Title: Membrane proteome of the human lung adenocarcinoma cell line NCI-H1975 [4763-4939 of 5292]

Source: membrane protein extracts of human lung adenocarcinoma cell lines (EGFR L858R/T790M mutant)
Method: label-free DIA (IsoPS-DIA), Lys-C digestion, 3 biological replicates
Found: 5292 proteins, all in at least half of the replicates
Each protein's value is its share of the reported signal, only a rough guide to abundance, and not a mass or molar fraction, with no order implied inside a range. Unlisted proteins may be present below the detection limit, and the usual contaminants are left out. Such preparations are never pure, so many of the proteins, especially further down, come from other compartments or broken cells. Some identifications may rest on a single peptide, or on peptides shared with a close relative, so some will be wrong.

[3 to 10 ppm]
AASS [Q9UDR5]: usual location: mitochondrion; ABCA12 [Q86UK0]: usual location: cytoplasmic vesicle and secretory vesicle membrane; ABCA8 [O94911]: usual location: cell membrane and basolateral cell membrane; ABCD3 [P28288]: usual location: peroxisome; ABT1 [Q9ULW3]: usual location: nucleus and nucleolus; ACAD10 [Q6JQN1]; ACAD11 [Q709F0]: usual location: peroxisome and mitochondrion; ACSF3 [Q4G176]: usual location: mitochondrion; ADCYAP1 [P18509]: usual location: secreted; ADIPOR1 [Q96A54]: usual location: cell membrane; ADO [Q96SZ5]; AKR7A2 [O43488]: usual location: mitochondrion and Golgi; ANAPC10 [Q9UM13]; AP5M1 [Q9H0R1]: usual location: cytoplasm and cytosol; APBB2 [Q92870]: usual location: endoplasmic reticulum and Golgi; APEX1 [P27695]: usual location: nucleus and nucleolus; ARHGEF12 [Q9NZN5]: usual location: cytoplasm and membrane; ARID1A [O14497]: usual location: nucleus; ARMCX1 [Q9P291]: usual location: mitochondrion; ATP2B3 [Q16720]: usual location: cell membrane and presynaptic cell membrane; ATP2C2 [O75185]: usual location: Golgi and cell membrane; ATP5MK [Q96IX5]: usual location: mitochondrion; B3GALNT1 [O75752]: usual location: Golgi; B3GNT5 [Q9BYG0]: usual location: Golgi; B4GALNT3 [Q6L9W6]: usual location: Golgi; BICD2 [Q8TD16]: usual location: Golgi and cytoplasm; BLOC1S1 [P78537]: usual location: mitochondrion and cytoplasm; BRD8 [Q9H0E9]: usual location: nucleus; C6orf47 [O95873].
CASP2 [P42575]; CAVIN2 [O95810]: usual location: cytoplasm and cytosol; CHCHD1 [Q96BP2]: usual location: mitochondrion and nucleus; CLCN4 [P51793]: usual location: early endosome membrane and late endosome membrane; CLDN3 [O15551]: usual location: cell junction and tight junction; CLEC9A [Q6UXN8]: usual location: membrane; CLIP2 [Q9UDT6]: usual location: cytoplasm and cytoskeleton; CMBL [Q96DG6]: usual location: cytoplasm and cytosol; COBLL1 [Q53SF7]; COQ3 [Q9NZJ6]: usual location: mitochondrion; COQ6 [Q9Y2Z9]: usual location: mitochondrion and Golgi; CROT [Q9UKG9]: usual location: peroxisome; CSPG4 [Q6UVK1]: usual location: cell membrane and apical cell membrane; CTCF [P49711]: usual location: nucleus and nucleoplasm; CTSL3P [Q5NE16]; CUL7 [Q14999]: usual location: cytoplasm and cytoskeleton; DCAF11 [Q8TEB1]; DENND3 [A2RUS2]: usual location: cytoplasm; DHRS1 [Q96LJ7]: usual location: endoplasmic reticulum; DHX16 [O60231]: usual location: nucleus and nucleoplasm; DNAJC21 [Q5F1R6]: usual location: cytoplasm and nucleus; EIF4G3 [O43432]; ENG [P17813]: usual location: cell membrane; ENPP3 [O14638]: usual location: cell membrane and apical cell membrane; EPPK1 [P58107]: usual location: cytoplasm and cytoskeleton; FKTN [O75072]: usual location: Golgi and cytoplasm; FOSL2 [P15408]: usual location: nucleus; FRRS1 [Q6ZNA5]: usual location: membrane; GDPD1 [Q8N9F7]: usual location: cytoplasm and membrane.
GNG2 [P59768]: usual location: cell membrane; GNPTAB [Q3T906]: usual location: Golgi; GOLPH3 [Q9H4A6]: usual location: Golgi and mitochondrion; GPR87 [Q9BY21]: usual location: cell membrane; GRAMD1B [Q3KR37]: usual location: endoplasmic reticulum and cell membrane; GRB7 [Q14451]: usual location: cytoplasm and cell junction; GTF2H3 [Q13889]: usual location: nucleus; HERPUD2 [Q9BSE4]: usual location: membrane; HSPG2 [P98160]: usual location: secreted and extracellular space; IDH3G [P51553]: usual location: mitochondrion; IGF2BP1 [Q9NZI8]: usual location: nucleus and cytoplasm; INSIG2 [Q9Y5U4]: usual location: endoplasmic reticulum; IQSEC2 [Q5JU85]: usual location: cytoplasm; ISOC1 [Q96CN7]; ISYNA1 [Q9NPH2]: usual location: cytoplasm; ITGA4 [P13612]: usual location: membrane; ITGA9 [Q13797]: usual location: membrane; JAG1 [P78504]: usual location: membrane and cell membrane; KATNB1 [Q9BVA0]: usual location: cytoplasm and cytoskeleton; KDELR2 [P33947]: usual location: endoplasmic reticulum and Golgi; KIAA1671 [Q9BY89]; KITLG [P21583]: usual location: cell membrane and cytoplasm; KLHL8 [Q9P2G9]; LRP12 [Q9Y561]: usual location: membrane and coated pit; LYRM1 [O43325]: usual location: nucleus; LYSMD3 [Q7Z3D4]: usual location: cell membrane and Golgi; LZTR1 [Q8N653]: usual location: endomembrane system and recycling endosome; MAP1A [P78559]: usual location: cytoplasm and cytoskeleton; MAP1S [Q66K74]: usual location: nucleus and cytoplasm.
MAP7D1 [Q3KQU3]: usual location: cytoplasm and cytoskeleton; MAPK13 [O15264]; MFGE8 [Q08431]: usual location: membrane and secreted; MFSD14A [Q96MC6]: usual location: membrane; MFSD14B [Q5SR56]: usual location: membrane; MLKL [Q8NB16]: usual location: cytoplasm and cell membrane; MLLT1 [Q03111]: usual location: nucleus; MOV10 [Q9HCE1]: usual location: cytoplasm and p-body; MPDZ [O75970]: usual location: cell membrane and apical cell membrane; MRPL16 [Q9NX20]: usual location: mitochondrion; MRPL34 [Q9BQ48]: usual location: mitochondrion; MRPS14 [O60783]: usual location: mitochondrion; MRPS18C [Q9Y3D5]: usual location: mitochondrion; MSRB2 [Q9Y3D2]: usual location: mitochondrion; MTMR12 [Q9C0I1]: usual location: cytoplasm and sarcoplasmic reticulum; MTO1 [Q9Y2Z2]: usual location: mitochondrion; MYO1G [B0I1T2]: usual location: cell membrane and cell projection; NAA10 [P41227]: usual location: cytoplasm and nucleus; NAGA [P17050]: usual location: lysosome; NAXE [Q8NCW5]: usual location: mitochondrion and secreted; NDRG3 [Q9UGV2]; NDUFAF6 [Q330K2]: usual location: mitochondrion and cytoplasm; NDUFB7 [P17568]: usual location: mitochondrion; NOTCH3 [Q9UM47]: usual location: cell membrane and nucleus; OPA3 [Q9H6K4]: usual location: mitochondrion; ORMDL3 [Q8N138]: usual location: endoplasmic reticulum; PCMT1 [P22061]: usual location: cytoplasm and cytosol; PDLIM5 [Q96HC4]: usual location: postsynaptic density and presynapse; PDZD11 [Q5EBL8]: usual location: secreted and cytoplasm.
PISD [Q9UG56]: usual location: mitochondrion and cytoplasm; PLA2G4A [P47712]: usual location: cytoplasm and Golgi; PLSCR3 [Q9NRY6]: usual location: mitochondrion and nucleus; PTPN9 [P43378]: usual location: cytoplasm; RAB42 [Q8N4Z0]: usual location: membrane; RALGAPA1 [Q6GYQ0]: usual location: cytoplasm and nucleus; RASA3 [Q14644]: usual location: cell membrane; RCN2 [Q14257]: usual location: endoplasmic reticulum; RHBDL2 [Q9NX52]: usual location: cell membrane; RPL39/RPL39P5 [P62891]: usual location: cytoplasm; RPLP1 [P05386]; RTTN [Q86VV8]: usual location: cytoplasm and cytoskeleton; SCRN1 [Q12765]: usual location: cytoplasm; SIL1 [Q9H173]: usual location: endoplasmic reticulum; SLC25A44 [Q96H78]: usual location: mitochondrion; SLC30A7 [Q8NEW0]: usual location: Golgi and cytoplasmic vesicle; SLC35B1 [P78383]: usual location: endoplasmic reticulum; SLC35D1 [Q9NTN3]: usual location: endoplasmic reticulum; SLC37A1 [P57057]: usual location: endoplasmic reticulum; SLC7A2 [P52569]: usual location: cell membrane; SLCO3A1 [Q9UIG8]: usual location: basolateral cell membrane and apical cell membrane; SLFN11 [Q7Z7L1]: usual location: nucleus and chromosome; SNAP25 [P60880]: usual location: cytoplasm and perinuclear region; SNX19 [Q92543]: usual location: early endosome membrane and cytoplasmic vesicle membrane; SPIRE1 [Q08AE8]: usual location: cytoplasm and cytoskeleton; SPRED2 [Q7Z698]: usual location: cell membrane and cytoplasmic vesicle; SREBF2 [Q12772]: usual location: endoplasmic reticulum and Golgi; STK11IP [Q8N1F8]: usual location: cytoplasm; STK24 [Q9Y6E0]: usual location: cytoplasm and nucleus.
STK39 [Q9UEW8]: usual location: cytoplasm and nucleus; STRADB [Q9C0K7]: usual location: nucleus and cytoplasm; SYNJ2 [O15056]: usual location: cytoplasm and cell membrane; TAP1 [Q03518]: usual location: endoplasmic reticulum; THYN1 [Q9P016]: usual location: nucleus; TJP3 [O95049]: usual location: cell membrane and cell junction; TMEM185A [Q8NFB2]: usual location: cell projection and dendrite; TMEM185B [Q9H7F4]: usual location: membrane; TMEM68 [Q96MH6]: usual location: endoplasmic reticulum; TNFRSF1A [P19438]: usual location: cell membrane and Golgi; TNK2 [Q07912]: usual location: cell membrane and nucleus; TOM1L1 [O75674]: usual location: Golgi and endosome membrane; TRAM2 [Q15035]: usual location: membrane; TRAPPC1 [Q9Y5R8]: usual location: Golgi and endoplasmic reticulum; TRAPPC9 [Q96Q05]: usual location: Golgi and endoplasmic reticulum; TTC17 [Q96AE7]: usual location: cytoplasm and cell membrane; TTC27 [Q6P3X3]; TTF2 [Q9UNY4]: usual location: cytoplasm and nucleus; TUBGCP4 [Q9UGJ1]: usual location: cytoplasm and cytoskeleton; TXNDC15 [Q96J42]: usual location: cell projection and cilium membrane; UBASH3A [P57075]: usual location: cytoplasm and nucleus; UBE2L6 [O14933]; UBE2Z [Q9H832]: usual location: cytoplasm and nucleus; UBE3B [Q7Z3V4]: usual location: postsynaptic density; UBFD1 [O14562]; VARS2 [Q5ST30]: usual location: mitochondrion; VASN [Q6EMK4]: usual location: membrane and secreted; VEZT [Q9HBM0]: usual location: cell membrane and cell projection; VIPAS39 [Q9H9C1]: usual location: cytoplasm and cytoplasmic vesicle.
VTCN1 [Q7Z7D3]: usual location: cell membrane; XPC [Q01831]: usual location: nucleus and chromosome; YIF1B [Q5BJH7]: usual location: endoplasmic reticulum and Golgi.